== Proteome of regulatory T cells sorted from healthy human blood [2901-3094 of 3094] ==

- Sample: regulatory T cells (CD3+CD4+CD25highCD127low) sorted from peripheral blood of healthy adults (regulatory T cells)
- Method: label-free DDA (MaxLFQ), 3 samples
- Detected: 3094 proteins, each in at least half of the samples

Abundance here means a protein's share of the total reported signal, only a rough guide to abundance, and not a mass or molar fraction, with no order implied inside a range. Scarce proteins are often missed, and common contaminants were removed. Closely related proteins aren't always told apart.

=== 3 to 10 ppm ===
- AAMP Angio-associated migratory cell protein
- ABCD3 ATP-binding cassette sub-family D member 3
- ABHD11 sn-1-specific diacylglycerol lipase ABHD11
- ACOX1 Peroxisomal acyl-coenzyme A oxidase 1
- AFG2A ATPase family gene 2 protein homolog A
- APOA1 Apolipoprotein A-I
- APOL2 Apolipoprotein L2
- ASL Argininosuccinate lyase
- ATAD1 Outer mitochondrial transmembrane helix translocase
- ATP13A1 Endoplasmic reticulum transmembrane helix translocase
- ATXN3 Ataxin-3
- BCL10 B-cell lymphoma/leukemia 10
- BCS1L Mitochondrial chaperone BCS1
- BIRC6 Dual E2 ubiquitin-conjugating enzyme/E3 ubiquitin-protein ligase BIRC6
- BORCS6 BLOC-1-related complex subunit 6
- CASP4 Caspase-4
- CASP6 Caspase-6
- CCDC43 Coiled-coil domain-containing protein 43
- CCDC6 Coiled-coil domain-containing protein 6
- CCDC9 Coiled-coil domain-containing protein 9
- CD101 Immunoglobulin superfamily member 2
- CEMIP2 Cell surface hyaluronidase CEMIP2
- CNOT11 CCR4-NOT transcription complex subunit 11
- COMMD8 COMM domain-containing protein 8
- COPG2 Coatomer subunit gamma-2
- COQ9 Ubiquinone biosynthesis protein COQ9, mitochondrial
- CPT1A Carnitine O-palmitoyltransferase 1, liver isoform
- CTSA Lysosomal protective protein
- DDX20 Probable ATP-dependent RNA helicase DDX20
- DDX31 ATP-dependent DNA helicase DDX31
- DDX51 ATP-dependent RNA helicase DDX51
- DENND10/DENND10P1 DENN domain-containing protein 10
- DENND4B DENN domain-containing protein 4B
- DHRS4 Dehydrogenase/reductase SDR family member 4
- DOCK9 Dedicator of cytokinesis protein 9
- DOLPP1 Dolichyldiphosphatase 1
- DTX3L E3 ubiquitin-protein ligase DTX3L
- DUSP12 Dual specificity protein phosphatase 12
- EIF4E2 Eukaryotic translation initiation factor 4E type 2
- EPB41L2 Band 4.1-like protein 2
- FAM169A Soluble lamin-associated protein of 75 kDa
- GNS N-acetylglucosamine-6-sulfatase
- GOLGA2 Golgin subfamily A member 2
- GOSR1 Golgi SNAP receptor complex member 1
- GOSR2 Golgi SNAP receptor complex member 2
- GRSF1 G-rich sequence factor 1
- GTF3C1 General transcription factor 3C polypeptide 1
- GTF3C2 General transcription factor 3C polypeptide 2
- GTF3C4 General transcription factor 3C polypeptide 4
- HERC1 Probable E3 ubiquitin-protein ligase HERC1
- HIP1R Huntingtin-interacting protein 1-related protein
- HMBS Porphobilinogen deaminase
- INPP1 Inositol polyphosphate 1-phosphatase
- INPP4B Inositol polyphosphate 4-phosphatase type II
- INTS11 Integrator complex subunit 11
- INTS5 Integrator complex subunit 5
- INTS9 Integrator complex subunit 9
- IRF9 Interferon regulatory factor 9
- ITGA6 Integrin alpha-6
- KDM4B Lysine-specific demethylase 4B
- KLC4 Kinesin light chain 4
- LARS2 Leucine--tRNA ligase, mitochondrial
- LDLRAP1 Low density lipoprotein receptor adapter protein 1
- LEMD3 Inner nuclear membrane protein Man1
- LIG1 DNA ligase 1
- LIX1L LIX1-like protein
- LPP Lipoma-preferred partner
- LRRC8C Volume-regulated anion channel subunit LRRC8C
- MAK16 Protein MAK16 homolog
- MALT1 Mucosa-associated lymphoid tissue lymphoma translocation protein 1
- MBD3 Methyl-CpG-binding domain protein 3
- MED15 Mediator of RNA polymerase II transcription subunit 15
- MEPCE 7SK snRNA methylphosphate capping enzyme
- MIDEAS Mitotic deacetylase-associated SANT domain protein
- MIER1 Mesoderm induction early response protein 1
- MOCS3 Adenylyltransferase and sulfurtransferase MOCS3
- MORC3 MORC family CW-type zinc finger protein 3
- MROH1 Maestro heat-like repeat-containing protein family member 1
- MRPL14 Large ribosomal subunit protein uL14m
- MRPS9 Small ribosomal subunit protein uS9m
- MT-ND4 NADH-ubiquinone oxidoreductase chain 4
- MTX2 Metaxin-2
- MVD Diphosphomevalonate decarboxylase
- NCLN BOS complex subunit NCLN
- NFU1 NFU1 iron-sulfur cluster scaffold homolog, mitochondrial
- NKTR NK-tumor recognition protein
- NSDHL Sterol-4-alpha-carboxylate 3-dehydrogenase, decarboxylating
- NT5C2 Cytosolic purine 5'-nucleotidase
- NTMT1 N-terminal Xaa-Pro-Lys N-methyltransferase 1
- NUB1 NEDD8 ultimate buster 1
- NUCB2 Nucleobindin-2
- NVL Nuclear valosin-containing protein-like
- ORC2 Origin recognition complex subunit 2
- PARN Poly(A)-specific ribonuclease PARN
- PDHX Pyruvate dehydrogenase protein X component, mitochondrial
- PHAX Phosphorylated adapter RNA export protein
- PIGT GPI-anchor transamidase component PIGT
- PIP4P1 Type 1 phosphatidylinositol 4,5-bisphosphate 4-phosphatase
- PNO1 RNA-binding protein PNO1
- POGLUT3 Protein O-glucosyltransferase 3
- POGZ Pogo transposable element with ZNF domain
- POLD1 DNA polymerase delta catalytic subunit
- POLE3 DNA polymerase epsilon subunit 3
- POLR2G DNA-directed RNA polymerase II subunit RPB7
- POP1 Ribonucleases P/MRP protein subunit POP1
- PPIG Peptidyl-prolyl cis-trans isomerase G
- PPIP5K2 Inositol hexakisphosphate and diphosphoinositol-pentakisphosphate kinase 2
- PRKAB1 5'-AMP-activated protein kinase subunit beta-1
- PSMG1 Proteasome assembly chaperone 1
- PTDSS1 Phosphatidylserine synthase 1
- PTPRE Receptor-type tyrosine-protein phosphatase epsilon
- PTRH2 Peptidyl-tRNA hydrolase 2, mitochondrial
- RAMAC RNA guanine-N7 methyltransferase activating subunit
- RAPGEF6 Rap guanine nucleotide exchange factor 6
- RB1 Retinoblastoma-associated protein
- RBM7 RNA-binding protein 7
- RMDN3 Regulator of microtubule dynamics protein 3
- RPS6KA4 Ribosomal protein S6 kinase alpha-4
- RPUSD2 Pseudouridylate synthase RPUSD2
- RRAGC/RRAGD Ras-related GTP-binding protein C
- RRAS Ras-related protein R-Ras
- RRP15 RRP15-like protein
- RSRC2 Arginine/serine-rich coiled-coil protein 2
- SAMD1 Sterile alpha motif domain-containing protein 1
- SATB1 DNA-binding protein SATB1
- SBNO1 Protein strawberry notch homolog 1
- SCAF8 SR-related and CTD-associated factor 8
- SCAMP1 Secretory carrier-associated membrane protein 1
- SDAD1 Protein SDA1 homolog
- SETD1A Histone-lysine N-methyltransferase SETD1A
- SHOC2 Leucine-rich repeat protein SHOC-2
- SLAIN2 SLAIN motif-containing protein 2
- SLC25A46 Mitochondrial outer membrane protein SLC25A46
- SLC4A1AP Kanadaptin
- SMARCB1 SWI/SNF-related matrix-associated actin-dependent regulator of chromatin subfamily B member 1
- SMG9 Nonsense-mediated mRNA decay factor SMG9
- SNX27 Sorting nexin-27
- SPAST Spastin
- SPATA13 Spermatogenesis-associated protein 13
- SPG7 Mitochondrial inner membrane m-AAA protease component paraplegin
- SRA1 Steroid receptor RNA activator 1
- STAU1 Double-stranded RNA-binding protein Staufen homolog 1
- STUB1 E3 ubiquitin-protein ligase CHIP
- STX5 Syntaxin-5
- TACC1 Transforming acidic coiled-coil-containing protein 1
- TAF1/TAF1L Transcription initiation factor TFIID subunit 1
- TAMM41 Phosphatidate cytidylyltransferase, mitochondrial
- TASOR Protein TASOR
- TBC1D17 TBC1 domain family member 17
- TBCE Tubulin-specific chaperone E
- TBRG4 FAST kinase domain-containing protein 4
- THUMPD3 tRNA (guanine(6)-N(2))-methyltransferase THUMP3
- TMUB1 Transmembrane and ubiquitin-like domain-containing protein 1
- TMX2 Thioredoxin-related transmembrane protein 2
- TRAFD1 TRAF-type zinc finger domain-containing protein 1
- TRAPPC6B Trafficking protein particle complex subunit 6B
- TRIM16 Tripartite motif-containing protein 16
- TRIM26 Tripartite motif-containing protein 26
- TTC27 Tetratricopeptide repeat protein 27
- TUT1 Speckle targeted PIP5K1A-regulated poly(A) polymerase
- TXNDC9 Thioredoxin domain-containing protein 9
- UBL4A Ubiquitin-like protein 4A
- UBR7 Putative E3 ubiquitin-protein ligase UBR7
- UTP23 rRNA-processing protein UTP23 homolog
- UTP4 U3 small nucleolar RNA-associated protein 4 homolog
- VAPB Vesicle-associated membrane protein-associated protein B/C
- VPS26C Vacuolar protein sorting-associated protein 26C
- VPS39 Vam6/Vps39-like protein
- VSIR V-type immunoglobulin domain-containing suppressor of T-cell activation
- VWA8 von Willebrand factor A domain-containing protein 8
- WARS2 Tryptophan--tRNA ligase, mitochondrial
- WDR11 WD repeat-containing protein 11
- WDR91 WD repeat-containing protein 91
- YTHDF3 YTH domain-containing family protein 3
- ZMIZ2/ZMIZ1 Zinc finger MIZ domain-containing protein 2
- ZNF326 DBIRD complex subunit ZNF326

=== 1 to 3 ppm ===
- DOP1B Protein DOP1B
- DST Dystonin
- DTNBP1 Dysbindin
- DUS3L tRNA-dihydrouridine(47) synthase [NAD(P)(+)]-like
- EHBP1L1 EH domain-binding protein 1-like protein 1
- GTPBP3 5-taurinomethyluridine-[tRNA] synthase subunit GTPB3, mitochondrial
- KPNA6 Importin subunit alpha-7
- NBAS NBAS subunit of NRZ tethering complex
- NCAPD2 Condensin complex subunit 1
- POLR3A DNA-directed RNA polymerase III subunit RPC1
- RANBP9 Ran-binding protein 9
- TAF7 Transcription initiation factor TFIID subunit 7
- TGFBRAP1 Transforming growth factor-beta receptor-associated protein 1
- TRIM38 E3 ubiquitin-protein ligase TRIM38
- TSC22D3 TSC22 domain family protein 3
- VPS51 Vacuolar protein sorting-associated protein 51 homolog
- XPO6 Exportin-6
- ZNF740 Zinc finger protein 740